RNF10 E3 ubiquitin-protein ligase RNF10 in Homo sapiens

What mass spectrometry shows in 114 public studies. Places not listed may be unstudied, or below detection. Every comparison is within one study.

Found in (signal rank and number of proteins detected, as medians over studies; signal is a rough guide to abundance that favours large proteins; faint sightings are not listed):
  skeletal muscle | no. 2300 of 5100 (1 study)
  EBC-1 cells | no. 2900 of 7100 (1 study)
  NCI-H929 cells | no. 3300 of 8500 (1 study)
  OVCAR-8 cells | no. 3300 of 6600 (1 study)
  K562 cells | no. 3600 of 7700 (3 studies, 3100 to 5000)
  U2OS cells | no. 4200 of 8700 (1 study)
  Mast97 cells | no. 4300 of 8700 (1 study)
  HT-29 cells | no. 3900 of 6800 (1 study)
  LNCaP AI cells | no. 3900 of 6700 (1 study)
  KCNR cells | no. 4500 of 8700 (1 study)
  LM2 cells | no. 4100 of 7400 (1 study)
  Jurkat cells | no. 4300 of 7700 (1 study)
  OCI-Ly1 cells | no. 4300 of 7900 (1 study)
  MAST109 cells | no. 4600 of 8700 (1 study)
  heart left ventricle | no. 3700 of 5500 (1 study)
  GSC456 glioblastoma stem cells | no. 4200 of 7000 (1 study)
  trophectoderm-like cells | no. 4700 of 8600 (1 study)
  D283 Med cells | no. 5000 of 9600 (1 study)
  AML cells | no. 3900 of 5700 (1 study)
  induced pluripotent stem cells | no. 4600 of 7900 (4 studies, 4600 to 5300)
  MDA-MB-231 cells | no. 4700 of 7700 (5 studies, 2700 to 5700)
  HEK293T cells | no. 4600 of 7400 (8 studies, middle half 3500 to 5300)
  22Rv1 cells | no. 4600 of 7300 (1 study)
  JJN-3 cells | no. 5000 of 8400 (1 study)
  HCT116 cells | no. 4700 of 7600 (8 studies, middle half 4500 to 5900)
  SH-SY5Y cells | no. 5100 of 8600 (2 studies, 4900 to 5300)
  A549 cells | no. 5000 of 8000 (3 studies, 4700 to 6200)
  U937 cells | no. 4700 of 7300 (1 study)
  RKO cells | no. 4700 of 7000 (1 study)
  T-ALL cells | no. 4800 of 7500 (1 study)
  Huh7 cells (Homo sapiens with MERS coronavirus) | no. 4700 of 6900 (1 study)
  HEK293 cells | no. 5100 of 7900 (4 studies, 4100 to 6000)
  HAP1 cells | no. 5100 of 7900 (2 studies, 4500 to 5700)
  MCF7 and T47D cells | no. 5000 of 7400 (1 study)
  Flp-In T-REx 293 cells | no. 5300 of 8300 (1 study)
  A431 cells | no. 5200 of 7900 (1 study)
  LNCaP cells | no. 5200 of 7800 (2 studies, 4100 to 6200)
  1321N1 cells | no. 6100 of 11000 (1 study)
  urothelial cells | no. 5100 of 7500 (1 study)
  SW620 cells | no. 5000 of 7200 (1 study)
  lymphoma cell lines | no. 5700 of 9100 (1 study)
  urothelial cells (Homo sapiens with BK polyomavirus) | no. 5200 of 7500 (1 study)
  MDA-MB-468 cells | no. 6300 of 11000 (1 study)
  SK-MEL-2 cells | no. 5500 of 8000 (1 study)
  NALM-6 cells | no. 5500 of 8100 (1 study)
  embryoid bodies | no. 6100 of 9500 (1 study)
  Huh7 cells | no. 6000 of 8900 (2 studies, 4700 to 7200)
  LS180 cells | no. 6700 of 11000 (1 study)
  kidney tubular epithelial cells | no. 6300 of 9200 (1 study)
  T-REx-293 cells | no. 6200 of 8900 (1 study)
  A375 cells | no. 6200 of 9000 (1 study)
  prostate cancer cells | no. 6700 of 9600 (1 study)
  SK-MEL-28 cells | no. 7200 of 11000 (1 study)

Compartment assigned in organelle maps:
  nucleus | U2OS cells, NCI-H1975 cells
  cytosol | NCI-H2009 cells, NCI-H727 cells
  high-density nucleosol, including ribosome | HCC827 cells, NCI-H322 cells

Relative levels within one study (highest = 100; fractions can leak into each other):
  autonomic ganglia cancer cell lines 100, pleura cancer cell lines 97, haematopoietic and lymphoid cancer cell lines 95, kidney cancer cell lines 87, down to soft tissue cancer cell lines 41
  HCC1143 cells 100, T47D cells 85, CAL-51 cells 85, MDA-MB-157 cells 80, down to BT-20 cells 51
  MDA-MB-231 cells 100, MDA-MB-453 cells 70, MDA-MB-468 cells 67, SUM185PE cells 63, down to HCC2157 cells 37

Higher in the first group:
  human A375 melanoma cells; riboflavin-deficient vs 1 µM riboflavin medium, 144 h: 1.8× (n=5)
  human AC16 cardiomyocyte cell line cells; shRPL3 with RPL3L expression vs parental RPL3-expressing cells, both with doxycycline for 8 days: 1.9× (n=3)
  primary B cells isolated from human peripheral blood and cultured; EBV infection (2 days) vs uninfected: 2× (n=3)
  primary B cells isolated from human peripheral blood and cultured; EBV infection (4 days) vs uninfected: 2.7× (n=3)
  primary B cells isolated from human peripheral blood and cultured; EBV infection (7 days) vs uninfected: 2.1× (n=3)
  human HepG2 cells; PRMT6 knockout vs none, both in JMJD5 knockout cells: 1.5× (n=3)
  human K029A melanoma cells; chronic BRAF-inhibitor resistant vs parental, both DMSO-treated: 2× (n=3)
  human MDA-MB-231 breast cancer cells; BMH-21 (18 h) vs untreated: 1.8× (n=5)
  Mel-167 circulating melanoma tumor cell line with doxycycline-inducible CTTN shRNA; doxycycline-induced CTTN knockdown vs uninduced: 3.4× (n=3)
  human OPM2 multiple myeloma cells; 3 nM carfilzomib (16 h) vs DMSO: 1.7× (n=3)
  human induced pluripotent stem cell-derived retinal pigment epithelium monolayers; 48 h after enzymatic dissociation vs undissociated monolayer: 1.5× (n=3)
  human SW1222 colorectal cancer cells; hypoxia vs normoxia, both at pH 6.4: 1.9× (n=3)
  human SW1222 colorectal cancer cells; acidic pH 6.4 vs pH 7.4, both in hypoxia: 2.6× (n=3)
  human UM-Chor1 chordoma cells expressing Cas9; TBXT-inhibiting DARPin D4 vs control DARPin E3_5, both with non-targeting sgRNA: 2.6× (n=3)
  human UM-Chor1 chordoma cells expressing Cas9; TBXT-inhibiting DARPin D4 vs control DARPin E3_5, both with IGFBP3 knockout: 1.8× (n=3)

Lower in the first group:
  human A431 epidermoid carcinoma cells; gefitinib (48 h) vs untreated, both with BCL6 siRNA: 1.3× (n=3)
  human A549 lung epithelial cells; A. baumannii outer membrane vesicles (100 μg/ml, 3 h) vs PBS: 1.4× (n=5)
  human A549-ACE2 cells; SARS-CoV-2 infection (24 h) vs uninfected: 1.6× (n=2)
  human Calu-3 lung adenocarcinoma cells; alpha variant SARS-CoV-2 (7 days) vs not infected: 1.3× (n=3)
  cultured human cells (FamC set); Torin vs DMSO: 1.7× (n=4)
  cultured human cells; FBL knockdown vs scrambled control, 48 h: 1.3× (n=3)
  cultured human cells; FBL knockdown vs scrambled control, 96 h: 1.4× (n=3)
  embryoid bodies differentiated from human hi12 iPSCs vs human hi12 induced pluripotent stem cells; embryoid bodies vs iPSCs: 1.4× (n=3)
  embryoid bodies differentiated from human H9 embryonic stem cells vs human H9 embryonic stem cells; embryoid body differentiation vs undifferentiated stem cells: 1.3× (n=3)
  human Flp-In T-REx HEK293 cells inducibly expressing V5-FLAG-tagged GCase or empty vector; E326K GCase overexpression vs empty vector: 1.5× (n=2)
  human HEK cells with inducible His-tagged SPG7; doxycycline-induced SPG7 E409Q vs uninduced (DMSO): 2.6× (n=5)
  human HEK293T cells; chronic heat stress 39 °C for 1 day vs 37 °C, wild type: 2.5× (n=3)
  human HEK293T cells; chronic heat stress 39 °C for 1 day vs 37 °C, Hsp90α knockout: 1.6× (n=3)
  human HEK293T cells; chronic heat stress 39 °C for 4 days vs 37 °C, Hsp90α knockout: 2.3× (n=3)
  human HEK293T cells; chronic heat stress 39 °C for 1 day vs 37 °C, Hsp90β knockout: 1.5× (n=3)
  human HEK293T cells; chronic heat stress 39 °C for 4 days vs 37 °C, Hsp90β knockout: 3.6× (n=3)
  human HEK293T cells; NDUFB10 knockout vs wild type: 1.6× (n=3)
  human HEK293T cells; miR-34a vs negative control siRNA: 1.4× (n=5)
  human HEK293T cells; MG132 vs DMSO in cysteine-free medium: 1.6× (n=4)
  human HMC3 microglial cells; Torin2 (24 h) vs DMSO: 3.9× (n=3)
  human Huh7 cells; 10 µM DUBTAC A1 (48 h) vs DMSO: 2.1× (n=3)
  H9 human embryonic stem cells differentiating into induced neurons by NGN2 induction; day 1 vs day 0 of neuronal differentiation: 1.3× (n=2)
  H9 human embryonic stem cells differentiating into induced neurons by NGN2 induction; day 2 vs day 0 of neuronal differentiation: 1.6× (n=2)
  H9 human embryonic stem cells differentiating into induced neurons by NGN2 induction; day 4 vs day 0 of neuronal differentiation: 2× (n=2)
  H9 human embryonic stem cells differentiating into induced neurons by NGN2 induction; day 6 vs day 0 of neuronal differentiation: 2.3× (n=2); this study has 3 more such comparisons
  human iPSC-derived cells carrying doxycycline-inducible NGN2, cultured feeder-free; day 7 of neuronal induction vs undifferentiated iPSCs: 1.7× (n=3)
  human KOLF2.1J iPSCs differentiated into neurons in culture; day 3 of neuronal differentiation vs undifferentiated iPSCs: 1.6× (n=5)
  human KOLF2.1J iPSCs differentiated into neurons in culture; day 7 of neuronal differentiation vs undifferentiated iPSCs: 2.1× (n=5)
  human Ff-I01 iPSCs differentiated into hepatocyte-like cells in 2D culture; day 11 of differentiation vs day 0 iPSCs: 1.9× (n=3)
  human Ff-I01 iPSCs differentiated into hepatocyte-like cells in 2D culture; day 13 of differentiation vs day 0 iPSCs: 2.2× (n=3)
  human Ff-I01 iPSCs differentiated into hepatocyte-like cells in 2D culture; day 21 of differentiation vs day 0 iPSCs: 2.6× (n=3)
  human LM3 hepatocellular carcinoma cells; MALAT1 knockdown vs negative control: quantified only in control (n=3)
  human MDA-MB-231 breast cancer cells; WEHI-092 (6 h) vs DMSO: 1.7× (n=5)
  human MM.1S multiple myeloma cells; E14 (1 µM, 18 h) vs DMSO: 1.6× (n=4)
  human OMM2.5 uveal melanoma cells expressing Cas9 with a doxycycline-inducible CDS2 sgRNA; doxycycline-induced CDS2 knockout vs DMSO vehicle: 1.4× (n=3)
  in vitro differentiated human SGBS adipocytes; 10 µM TBBPA vs DMSO (8 days): 2.5× (n=4)
  in vitro differentiated human SGBS adipocytes; 10 µM TCBPA vs DMSO (8 days): 1.9× (n=4)
  human SH-SY5Y neuroblastoma cells; differentiation for 10 days vs undifferentiated, wild type: 2.5× (n=3)
  PMA-differentiated human THP-1 macrophages; MVA infection (12 h) vs mock-infected (12 h): 1.4× (n=2)
  PMA-differentiated human THP-1 macrophages; MVA infection with cytosine arabinoside (12 h) vs mock-infected (12 h): 1.4× (n=2)
  human U251 glioblastoma cells under continuous temozolomide treatment; temozolomide for 3 days vs untreated: 1.7× (n=5)
  human U251 glioblastoma cells under continuous temozolomide treatment; temozolomide for 6 days vs untreated: 2.4× (n=5)

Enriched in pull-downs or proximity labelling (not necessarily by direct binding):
  streptavidin pull-downs of biotinylated proteins from human cells with doxycycline-inducible TurboID fusions; RAF1 catalytic domain-TurboID vs GFP-TurboID, both in full medium: 2.7× (n=3)
  streptavidin pull-downs of biotinylated proteins from human cells with doxycycline-inducible TurboID fusions; RAF1 catalytic domain-TurboID vs GFP-TurboID, both serum starved for 20 h: 3× (n=3)
  streptavidin pull-downs of biotinylated proteins from human HEK293 Flp-In cells expressing TurboID-RNF10 vs streptavidin pull-downs of biotinylated proteins from human HEK293 Flp-In cells expressing TurboID-eGFP; TurboID-RNF10 (24 h) pull-down vs TurboID-eGFP (6 h induction) pull-down: 1500× (n=3)
  anti-GFP pull-downs from human HEK293T cells transiently expressing GFP-fusion proteins; GFP-TRIB3 pull-down vs GFP alone: quantified only in TRIB3 WT (n=3)
  anti-GFP pull-downs from human HEK293T cells transiently expressing GFP-fusion proteins; GFP-TRIB3 N-terminal deletion pull-down vs GFP alone: quantified only in TRIB3 dN (n=3)
  anti-GFP pull-downs from human HEK293T cells transiently expressing GFP-fusion proteins; GFP-TRIB3 C-terminal deletion pull-down vs GFP alone: quantified only in TRIB3 dC (n=3)
  BioID2 streptavidin pull-downs from human HEK293T cells; BioID2-LRRK2 pull-down vs BioID2 tag alone: 31× (n=9)
  miniTurbo streptavidin pull-downs from human HEK293T cells; miniTurbo-LRRK2 pull-down vs miniTurbo tag alone: 7.2× (n=8)
  anti-FLAG pull-downs from human HEK293T cells; Flag-YTHDC1 pull-down vs empty vector pull-down: 6.7× (n=3)
  streptavidin pull-downs of biotinylated proteins from human U87-MG cells expressing doxycycline-induced MX2 constructs with TurboID; MX2-TurboID fusion vs TurboID released from MX2 (T2A control), no interferon: 2.4× (n=4)

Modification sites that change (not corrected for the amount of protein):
  S110 phosphorylation (Q8N5U6): human cardiac myocytes (HCM) in culture; 10% serum (10 min) vs untreated: 25× lower (n=4)
  S128 phosphorylation (Q8N5U6): human BT-474 cells; 10% serum (10 min) vs untreated: 5.6× higher (n=4)
  S128 phosphorylation (Q8N5U6): human cardiac myocytes (HCM) in culture; 10% serum (10 min) vs untreated: 2.6× higher (n=4)
  S128 phosphorylation (Q8N5U6): human D425 medulloblastoma cells; bFGF (50 ng/ml, 5 min) vs PBS, both with DMSO pretreatment: 2× higher (n=3)
  S128 phosphorylation (Q8N5U6): human D425 medulloblastoma cells; bFGF (50 ng/ml, 5 min) vs PBS, both with Prostetin pretreatment: 1.9× higher (n=3)
  S128 phosphorylation (Q8N5U6): human HaCaT cells; 10% serum (10 min) vs untreated: 11× higher (n=4)
  S128 phosphorylation (Q8N5U6): human ML-1 cells; 10% serum (10 min) vs untreated: 7.3× higher (n=4)
  S128 phosphorylation (Q8N5U6): human retinal pigment epithelial cells; USP7 inhibitor (4 h) vs untreated: 1.4× higher (n=2)
  S128 phosphorylation (Q8N5U6): human retinal pigment epithelial cells; okadaic acid vs untreated: 2.2× higher (n=3)
  S41 phosphorylation (Q8N5U6): human PANC-1 pancreatic carcinoma cells; vvDD-IL2 vaccinia virus infection vs mock: 1.8× lower (n=4)
  S5 phosphorylation (Q8N5U6): human cardiac myocytes (HCM) in culture; 10% serum (10 min) vs untreated: 4.1× higher (n=4)